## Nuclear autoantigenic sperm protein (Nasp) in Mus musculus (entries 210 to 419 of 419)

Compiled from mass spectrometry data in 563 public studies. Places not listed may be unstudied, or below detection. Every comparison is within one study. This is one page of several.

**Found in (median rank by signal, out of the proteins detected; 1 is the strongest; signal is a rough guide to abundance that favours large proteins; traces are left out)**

* osteoclasts; #1600 of 3400 (1 study)
* microglia; #2200 of 6100 (8 studies, middle half 1700 to 2300)
* cecum; #1800 of 4200 (1 study)
* glomerular endothelial cells; #1800 of 4000 (1 study)
* bone marrow-derived dendritic cells (Mus musculus with Murine coronavirus); #1500 of 2600 (1 study)
* hippocampal neurons; #2500 of 7300 (2 studies)
* kidney tubules; #2300 of 6100 (2 studies, 2000 to 2600)
* Paneth cells; #2000 of 4600 (1 study)
* podocytes; #2200 of 5500 (2 studies, 2200 to 2300)
* liver; #2300 of 5500 (55 studies, middle half 2000 to 2900)
* cancer-associated fibroblasts; #2300 of 5500 (1 study)
* MIN6 cells; #2300 of 5600 (2 studies, 520 to 4100)
* cerebellum; #2500 of 6300 (6 studies, 670 to 4700)
* cortico-hippocampal neurons; #1900 of 3800 (1 study)
* heart; #2200 of 4800 (13 studies, middle half 1200 to 3000)
* peritoneal macrophages; #2600 of 6800 (1 study)
* astrocytes; #2600 of 6800 (2 studies, 1300 to 4000)
* kidney; #2500 of 6000 (15 studies, middle half 1600 to 3400)
* liver endothelial cells; #2100 of 4100 (1 study)
* dentate gyrus granule cell layer; #2000 of 3700 (1 study)
* gonadal white adipocytes; #2800 of 7600 (1 study)
* cerebral cortex; #2700 of 6600 (7 studies, 1500 to 4100)
* epididymal white adipose tissue; #2600 of 6100 (2 studies, 1700 to 3500)
* pancreatic islets; #2800 of 7200 (4 studies, 1800 to 3200)
* brain; #2800 of 6600 (17 studies, middle half 1800 to 3100)
* calvarial osteoblasts; #2400 of 4800 (1 study)
* reprogrammed hepatocytes; #2100 of 3800 (1 study)
* Paneth cells (Mus musculus with Salmonella enterica); #2300 of 4600 (1 study)
* glomeruli; #3400 of 9700 (1 study)
* right ventricle; #2500 of 5100 (1 study)
* stomach; #3100 of 7700 (3 studies, 1500 to 3200)
* brainstem; #2500 of 5000 (2 studies, 2300 to 2700)
* pericytes; #2600 of 5000 (1 study)
* left atrium; #2700 of 5500 (1 study)
* mesangial cells; #2200 of 3500 (1 study)
* synovial fluid cells; #2000 of 3100 (1 study)
* colon epithelium (Mus musculus with Citrobacter rodentium); #2900 of 6300 (1 study)
* retina; #2500 of 4500 (10 studies, middle half 2100 to 2800)
* sublingual gland; #2300 of 3900 (1 study)
* right atrium; #2800 of 5500 (1 study)
* cortex; #3100 of 6700 (1 study)
* brown adipose tissue; #2900 of 5600 (4 studies, 2400 to 4500)
* sciatic nerve; #3300 of 7000 (3 studies, 1600 to 3900)
* glomerulus; #2500 of 4200 (3 studies, 1600 to 3000)
* Hoxb8-derived macrophages; #2800 of 5100 (2 studies, 2500 to 3100)
* cultured microglia; #3300 of 7000 (1 study)
* hippocampus; #3400 of 6800 (6 studies, 2100 to 4700)
* heart left ventricle; #2700 of 4200 (3 studies, 430 to 3100)
* alveolar type 2 cells; #2600 of 3700 (1 study)
* left ventricle; #3000 of 5100 (2 studies, 2600 to 3500)
* corpus callosum; #2800 of 4500 (1 study)
* brain endothelial cells; #3200 of 5500 (3 studies, 2000 to 5000)
* prefrontal cortex; #3300 of 5700 (2 studies, 3000 to 3700)
* adipose tissue; #3600 of 6500 (1 study)
* subcutaneous white adipose tissue; #3500 of 6100 (3 studies, 2800 to 3600)
* dorsal root ganglion; #4200 of 8800 (2 studies, 3900 to 4500)
* gonadal adipose tissue; #3600 of 6400 (1 study)
* activated CD4+ T cells; #3100 of 4600 (2 studies, 2900 to 3300)
* pancreas; #4000 of 7400 (2 studies, 3200 to 4800)
* aorta; #3400 of 4800 (1 study)
* thoracic aorta; #4400 of 7900 (1 study)
* striatum; #4600 of 8300 (2 studies, 4500 to 4700)
* subcutaneous adipose tissue; #4900 of 8700 (1 study)
* visceral adipose tissue; #4900 of 8700 (1 study)
* kidney glomerulus; #5500 of 8800 (1 study)
* mammary xenograft tumor (Homo sapiens with Mus musculus); #5300 of 8100 (1 study)
* thalamus; #6100 of 8800 (1 study)

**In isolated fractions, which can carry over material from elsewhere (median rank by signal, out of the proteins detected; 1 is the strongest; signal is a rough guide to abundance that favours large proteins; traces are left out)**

* embryonic stem cells, cytosol; #34 of 3300 (1 study)
* MH-S cells, extracellular vesicles; #65 of 4300 (1 study)
* epiblast stem cells, chromatin; #130 of 4000 (1 study)
* early differentiated embryonic stem cells, chromatin; #150 of 4200 (1 study)
* pancreas, soluble fraction; #160 of 4000 (1 study)
* MC38 cells, culture medium; #160 of 1800 (1 study)
* embryonic stem cells, chromatin; #230 of 3500 (5 studies, 98 to 890)
* stem cells, chromatin; #260 of 4300 (1 study)
* C2C12 cells, cytoplasm; #340 of 6900 (1 study)
* testis, 80S ribosomes; #160 of 1400 (1 study)
* mesothelial cells, cytosol; #280 of 4200 (1 study)
* cortical cultures, culture medium (Mus musculus with Human alphaherpesvirus 1); #250 of 2600 (1 study)
* hepatic stellate cells, cytosol; #380 of 3100 (1 study)
* brain endothelial cells, culture medium; #320 of 2000 (1 study)
* frontal cortex, synaptosomes; #410 of 3000 (1 study)
* cortical cultures, culture medium; #380 of 2500 (1 study)
* cytotoxic T cells, culture medium; #260 of 1000 (1 study)
* bone marrow, cytoplasm; #690 of 7300 (1 study)
* small intestinal epithelial cells, cytosol; #660 of 4900 (1 study)
* embryonic stem cells, nucleus; #610 of 4200 (3 studies, 85 to 740)
* pluripotent stem cells, chromatin; #760 of 5600 (1 study)
* astrocytes, culture medium; #640 of 3400 (1 study)
* embryonic stem cells, mitotic chromosomes; #700 of 3100 (1 study)
* embryonic stem cells, nuclear extract; #670 of 2700 (1 study)
* cancer-associated fibroblasts, culture medium; #820 of 3400 (1 study)
* T-cell blasts, exosomes; #790 of 3100 (1 study)
* SCLC cells, extracellular vesicles; #680 of 2300 (1 study)
* embryonic fibroblasts, membranes; #1100 of 3700 (1 study)
* cerebral cortex, cytosol; #2000 of 8200 (1 study)

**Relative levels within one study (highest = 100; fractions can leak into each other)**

* blastocyst 100, 1-cell embryo 52, germinal vesicle oocytes 51, morula 50, down to 2-cell embryo 37
* thymus 100, spleen 15, lung 3
* BV-2 cells 100, microglia 29, cultured microglia 16
* bone marrow 100, spleen 96, small intestine 93, large intestine 55, down to brain 12
* paw skin 100, dorsal root ganglion 13, dorsal spinal cord 7
* fractions of neural stem cells: cytosol 100, whole 52, nucleus 4

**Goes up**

* LPS + IL-4 stimulation vs naive, in primary B cells from mouse lymph nodes, activated in culture: 2.6x (n=3)
* activated vs naive, in primary B cells from mouse lymph nodes: 2.4x (n=3)
* LPS and IL-4 (24 h) vs naive, in CD19+ B cells sorted from lymph nodes of adult C57BL/6 mice: 1.7x (n=3)
* anti-CD40 + IL-4 (40 h) vs naive, in B cells purified from lymph nodes of adult C57BL/6 mice: 2.1x (n=3)
* anti-IgM (40 h) vs naive, in B cells purified from lymph nodes of adult C57BL/6 mice: 2.2x (n=3)
* anti-IgM + anti-CD40 (40 h) vs naive, in B cells purified from lymph nodes of adult C57BL/6 mice: 2.6x (n=3)
* anti-IgM + anti-CD40 + IL-4 (40 h) vs naive, in B cells purified from lymph nodes of adult C57BL/6 mice: 2.9x (n=3)
* anti-IgM + IL-4 (40 h) vs naive, in B cells purified from lymph nodes of adult C57BL/6 mice: 2.6x (n=3)
* blastocyst vs full-grown oocyte, in blastocysts from C57BL/6J female x PWK/PhJ male mice, cultured in vitro from 8-cell embryos vs full-grown oocytes of C57BL/6J female mice: 1.9x (n=2)
* FOXO inhibitor vs none, both under mTOR inhibitor for 5 days, in single pre-implantation mouse embryos: 1.6x (n=4)
* FOXO inhibitor vs none, both with L-carnitine under mTOR inhibitor for 5 days, in single pre-implantation mouse embryos: 1.5x (n=5)
* CD3/CD28 stimulation for 48 h vs not stimulated, Foxk1 knockout, in CD8+ T cells from wild-type mice: 1.7x (n=4)
* medium from Atg7 knockout adipocytes vs medium from wild type adipocytes, both on high-fat diet, in medium conditioned for 24 h by gonadal white adipose tissue adipocytes from high-fat-diet-fed mice: 1.5x (n=4)
* Lrrc58 siRNA B vs scramble siRNA, in primary hepatocytes isolated from mouse liver, cultured: 1.4x (n=5)
* wild-type Citrobacter rodentium infection vs uninfected, in intestinal epithelial cells isolated from the colon of mice: 1.4x (n=2)
* CCl4 vs olive oil control, in liver of male C57BL/6 mice: 1.7x (n=3)
* partial hepatectomy vs control, in liver of mice: 1.7x (n=7)
* 24 h activation with anti-CD3/CD28 vs resting, young mice, in naive CD4+ T cells purified from spleens of mice: 1.5x (n=3)
* siRNA knockdown vs negative control siRNA, in cultured NG2-positive pericytes from mouse skin: 1.5x (n=3)
* Ube2h conditional knockout (Vav1-Cre) vs wild type, in sorted blood reticulocytes of mice: 1.5x (n=3)
* Maea conditional knockout (Vav1-Cre) vs wild type, in sorted blood reticulocytes of mice: 2.2x (n=2)
* spared nerve injury vs sham surgery, 14 days after, in sciatic nerve of 4-week-old female mice: 1.9x (n=5)
* spared nerve injury vs sham surgery, 14 days after, in sciatic nerve of 4-week-old male mice: 2.4x (n=6)
* activated (CD11a-positive) vs control (CD11a-negative) CD4+ T cells, in wild-type mice, in flow-sorted splenic CD4+ T cells from Plasmodium chabaudi-infected mice at day 6 of infection: 1.8x (n=3)
* activated (CD11a-positive) vs control (CD11a-negative) CD4+ T cells, in P2rx7 knockout mice, in flow-sorted splenic CD4+ T cells from Plasmodium chabaudi-infected mice at day 6 of infection: 1.7x (n=3)

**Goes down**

* trametinib plus nintedanib (7 days) vs untreated, in secreted proteins in concentrated culture supernatant of mouse 9091 pancreatic cancer cells: 2.1x (n=3)
* MYCi361 vs untreated, both activated, in primary B cells from mouse lymph nodes: 1.6x (n=3)
* mTOR inhibitor (5 days) vs normal E4.5, in single pre-implantation mouse embryos: 1.5x (n=4)
* Compound 27 Elovl1 inhibitor (5 days) vs vehicle, in cytoplasmic fraction of bone marrow cells from INR leukemic mice co-cultured with bone marrow endothelial cells: 1.7x (n=3)
* Compound 27 Elovl1 inhibitor (7 days) vs vehicle, in membrane fraction of bone marrow cells from INR leukemic mice co-cultured with bone marrow endothelial cells: 2.7x (n=3)
* 4 weeks vs 1 week of age, in brain of C57BL/6J mice: 4.4x (n=9)
* CD3/CD28 activation for 24 h vs non-stimulated, empty vector, in primary CD4+ T cells from mice transduced with an empty vector: 1.7x (n=4)
* CD3/CD28 activation for 48 h vs non-stimulated, empty vector, in primary CD4+ T cells from mice transduced with an empty vector: 2x (n=4)
* C. rodentium-attached vs non-attached cells, wild-type infection at 6 dpi, in EpCAM+ colonic epithelial cells sorted from distal colon of C57BL/6 mice: 1.5x (n=3)
* C. rodentium-attached vs non-attached cells, CRM12 infection at 6 dpi, in EpCAM+ colonic epithelial cells sorted from distal colon of C57BL/6 mice: 1.7x (n=3)
* Ctu1 knockout vs control, both with 50 nM rapamycin, in mouse EPP2 pancreatic cancer cells with doxycycline-induced Cas9: 1.9x (n=5)
* Elp3 knockout vs control, both with 50 nM rapamycin, in mouse EPP2 pancreatic cancer cells with doxycycline-induced Cas9: 2x (n=5)
* 50 nM rapamycin (40 h) vs DMSO in Ctu1 knockout cells, in mouse EPP2 pancreatic cancer cells with doxycycline-induced Cas9: 1.7x (n=5)
* 50 nM rapamycin (40 h) vs DMSO in Elp3 knockout cells, in mouse EPP2 pancreatic cancer cells with doxycycline-induced Cas9: 1.6x (n=5)
* day 4 neutrophils vs day 0 progenitors, control cells, in neutrophils differentiated from mouse Hoxb8 cells for 4 days vs mouse Hoxb8 cell-derived progenitors, before differentiation: 2.4x (n=3)
* differentiated enterocyte-like state (Wnt inhibition with IWP-2) vs crypt-like state (Wnt stimulation with CHIR99021), in mini-gut organoids grown from mouse Lgr5+ intestinal stem cells in Matrigel: 2.1x (n=3)
* differentiated (Wnt inhibition, IWP-2) vs crypt-like (Wnt stimulation, CHIR99021), in mini-gut organoids grown in Matrigel from mouse Lgr5+ intestinal stem cells: 2.1x (n=3)
* 4 weeks vs 1 week of age, in kidney of C57BL/6J mice: 3x (n=10)
* Slc33a1 knockout with empty vector vs Slc33a1 cDNA add-back, in Slc33a1 knockout KPK mouse lung cancer cells: 1.3x (n=3)
* postnatal day 1 vs embryonic day 15.5, wild type, in whole lenses of postnatal day 1 C57BL/6J mice vs whole lenses of embryonic day 15.5 C57BL/6J mice: 1.9x (n=3)
* NPLC0393 vs no NPLC0393, both with CCl4, in liver of male C57BL/6 mice: 1.6x (n=3)
* 4 weeks vs 1 week of age, in liver of C57BL/6J mice: 2.1x (n=10)
* IgE and IL-33 vs untreated, in cultured primary mouse mast cells: 1.9x (n=4)
* IgE, IL-4 and IL-33 vs untreated, in cultured primary mouse mast cells: 2.1x (n=4)
* osmotic stress (sucrose 450 mosm/L, 24 h) vs control medium, both mock transfected, in mouse embryonic fibroblast (MEF) cells: 1.8x (n=5)
* osmotic stress (sucrose 450 mosm/L, 24 h) vs control medium, both Bpgm knockdown, in mouse embryonic fibroblast (MEF) cells: 1.7x (n=5)
* 4F mini-oocytes (day 21) vs in vivo fully grown oocytes, in oocyte-like cells (mini-oocytes) induced in culture from mouse embryonic stem cells vs fully grown oocytes collected from ovaries of mice: 1.9x (n=3)
* 8F mini-oocytes (day 21) vs in vivo fully grown oocytes, in oocyte-like cells (mini-oocytes) induced in culture from mouse embryonic stem cells vs fully grown oocytes collected from ovaries of mice: 2.5x (n=3)
* E15.5 vs E14, in neocortex lysate of CD-1 mice: 1.7x (n=3)
* 24 h 2D culture of primary hepatocytes vs whole liver, in primary hepatocytes isolated from liver of adult male C57BL/6NTac mice and 2D-cultured vs liver of adult male C57BL/6NTac mice: 2.5x (n=8)
* 14-week-old vs 4-week-old females, in sciatic nerve of C57BL/6J mice: 1.8x (n=3)
* old vs young, in back skin of mice: 1.5x (n=4)
* 4 weeks vs 1 week of age, in spleen of C57BL/6J mice: 2x (n=10)
* 8 weeks vs 4 weeks of age, in spleen of C57BL/6J mice: 1.6x (n=10)
* human aromatase overexpression (AROM+) vs wild type, in testis of 11-month-old male mice: 2.2x (n=3)
* NHWD870 (4 mg/kg, 3 weeks) vs untreated, in testis of six-week-old male C57 mice: 1.6x (n=3)

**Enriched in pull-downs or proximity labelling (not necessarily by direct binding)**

* MECP2 BioID pull-down vs luciferase BioID control, in BioID streptavidin pull-downs from cultured mouse cortical neurons: 2.9x (n=3)
* EdU pulse vs DMSO control, harvested immediately, in streptavidin pull-downs of EdU-labelled DNA-bound proteins from murine polyomavirus-infected C57 mouse embryonic fibroblasts: quantified only in Pulse EdU (n=5)
* EdU pulse-chase (2 h) vs DMSO control with 2 h chase, in streptavidin pull-downs of EdU-labelled DNA-bound proteins from murine polyomavirus-infected C57 mouse embryonic fibroblasts: 6.9x (n=5)
* biotin-labelled p300 proximity pull-down vs no-biotin control, in streptavidin pull-downs from mouse embryonic stem cells expressing a p300 proximity-labelling fusion: 2.6x (n=6)
* mTurbo-RBM7 (10 min biotin) vs untagged cells (10 min biotin), in streptavidin pull-downs from mouse embryonic stem cells: 20x (n=3)
* biotin-labelled p300 proximity pull-down vs no-biotin control, in streptavidin pull-downs from mouse gastruloids expressing a p300 proximity-labelling fusion: 2.1x (n=3)
* MCM2-TurboID pull-down vs control, in streptavidin pull-downs of biotinylated proteins from S-phase synchronized mouse NIH3T3 cells: 4x (n=2)
* FLAG-Trnp1 pull-down vs untagged Trnp1 control, in anti-FLAG pull-downs from nuclear extracts of mouse P19 cells expressing Trnp1: quantified only in FLAG-Trnp1 (n=3)

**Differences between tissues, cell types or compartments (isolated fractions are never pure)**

* brain capillary fraction vs whole brain lysate, in Mus musculus: 2.6x lower (n=4)
* secretory progenitors and deep crypt secretory cells vs stem cells, in Mus musculus: 2.5x lower (n=3)
* GFP-positive interneurons vs GFP-negative cells, both from sham mice, in Mus musculus: 3.2x higher (n=6)
* GFP-positive interneurons vs GFP-negative cells, both sham, in Mus musculus: 3.6x higher (n=6)
* dentate gyrus granule cells vs CA pyramidal cells, in Mus musculus: 5.8x higher (n=2)
* RFP-positive vs reporter-negative cells, in FACS-sorted cells from mouse embryonic stem cell-derived gastruloids: 1.9x lower (n=3)
* Lgr5-high cells vs Lgr5-low cells, in Mus musculus: 1.8x higher (n=12)
* lung vs liver, ZT7, in Mus musculus nuclear extract: 2.7x higher (n=3)
* mesangial cells vs endothelial cells, in Mus musculus: 1.5x lower (n=5)
* nucleus vs whole cell input, in mouse neural stem cells: 12x lower (n=4)
* nucleus vs cytosol, in mouse neural stem cells: 23x lower (n=4)
* outer nuclear layer vs photoreceptor segments, in control mice, in Mus musculus: 7.8x higher (n=6)
* epithelial cell-enriched fraction vs whole jejunum tissue, in Mus musculus: 1.5x lower (n=9)
* TIS vs parental cell lysate, in Mus musculus T-cell blasts: 10x lower (n=3)
* exosomes vs parental cell lysate, in Mus musculus T-cell blasts: 1.8x lower (n=3)
* TIS vs parental cell lysate, in Mus musculus T-cell blasts: 2.8x lower (n=3)
* exosomes vs parental cell lysate, in Mus musculus T-cell blasts: 5.5x lower (n=3)
* thymus vs spleen, in Mus musculus: 5.4x higher (n=3)

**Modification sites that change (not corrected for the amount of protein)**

* S175 phosphorylation (Q99MD9): 24 h of epiblast-like cell induction vs untreated, in mouse embryonic stem cells (E14TG2a) differentiated towards epiblast-like cells: 4.1x higher (n=4)
* S208 phosphorylation (Q99MD9): HBSS starvation (1 h) vs fed DMEM, in ULK1-re-expressing cells, in ULK1/ULK2 double knockout mouse embryonic fibroblasts: 1.7x higher (n=5)
* S208 phosphorylation (Q99MD9): human ULK1 re-expression vs vector control, both starved in HBSS, in ULK1/ULK2 double knockout mouse embryonic fibroblasts: 16x higher (n=5)
* S209 phosphorylation (Q99MD9): 72 h of epiblast-like cell induction vs untreated, in mouse embryonic stem cells (E14TG2a) differentiated towards epiblast-like cells: 6.7x higher (n=4)
* S209 phosphorylation (UID13367): 0.1 Gy X-rays vs unirradiated, 0.5 h after irradiation, in mouse IB10 embryonic stem cells: 1.9x higher (n=6)
* S209 phosphorylation (UID13367): 1 Gy X-rays vs unirradiated, 4 h after irradiation, in mouse IB10 embryonic stem cells: 1.9x higher (n=6)
* S30 phosphorylation (Q99MD9): HBSS starvation (1 h) vs fed DMEM, in ULK1-re-expressing cells, in ULK1/ULK2 double knockout mouse embryonic fibroblasts: 1.6x higher (n=5)
* S466 phosphorylation (Q99MD9): Ybx1 shRNA knockdown vs non-targeting shRNA, in mouse Ba/F3 pro-B cells expressing JAK2 V617F: 3.9x lower (n=4)
* S466 phosphorylation (Q99MD9): HBSS starvation (1 h) vs fed DMEM, in ULK1-re-expressing cells, in ULK1/ULK2 double knockout mouse embryonic fibroblasts: 1.6x higher (n=5)
* S483 phosphorylation (Q99MD9): JAK2 V617F vs wild-type JAK2, both untreated, in mouse Ba/F3 pro-B cells expressing JAK2: 2.8x higher (n=4)
* S483 phosphorylation (Q99MD9): ruxolitinib and EPO vs EPO alone, wild-type JAK2, in mouse Ba/F3 pro-B cells expressing JAK2: quantified only in WT EPO (n=4)
* S489 phosphorylation (Q99MD9): 450 mOsm/l medium vs 350 mOsm/l control, both at 37 °C, in quiescent primary lung fibroblasts from mice, grown to confluence in culture: 1.4x lower (n=2)
* S617 phosphorylation (Q99MD9): JAK2 V617F vs wild-type JAK2, both untreated, in mouse Ba/F3 pro-B cells expressing JAK2: 2.3x higher (n=4)
* S617 phosphorylation (Q99MD9): EPO vs untreated, wild-type JAK2, in mouse Ba/F3 pro-B cells expressing JAK2: 1.7x higher (n=4)
* S617 phosphorylation (Q99MD9): HBSS starvation (1 h) vs fed DMEM, in ULK1-re-expressing cells, in ULK1/ULK2 double knockout mouse embryonic fibroblasts: 1.6x higher (n=5)
* S755 phosphorylation (UID13352): 1 Gy X-rays vs unirradiated, 0.5 h after irradiation, in Xrcc5 (Ku80) knockout cells, in Xrcc5 (Ku80) knockout mouse IB10 embryonic stem cells: 4.8x higher (n=4)
* T463 phosphorylation (Q99MD9): 32 °C vs 37 °C, both in 350 mOsm/l medium, in quiescent primary lung fibroblasts from mice, grown to confluence in culture: 2.2x lower (n=2)
* T463 and/or S466 phosphorylation (Q99MD9): chronic insulin vs untreated, both insulin-stimulated, in mouse 3T3-L1 adipocytes differentiated in culture: 1.7x higher (n=4)
* T463 and/or S466 phosphorylation (Q99MD9): TNF vs untreated, both insulin-stimulated, in mouse 3T3-L1 adipocytes differentiated in culture: 3.3x higher (n=4)
* T463 and/or S466 phosphorylation (Q99MD9): TNF vs untreated, both unstimulated, in mouse 3T3-L1 adipocytes differentiated in culture: 3.2x higher (n=4)
* T479 phosphorylation (Q99MD9): HBSS starvation (1 h) vs fed DMEM, in ULK1-re-expressing cells, in ULK1/ULK2 double knockout mouse embryonic fibroblasts: 1.9x higher (n=5)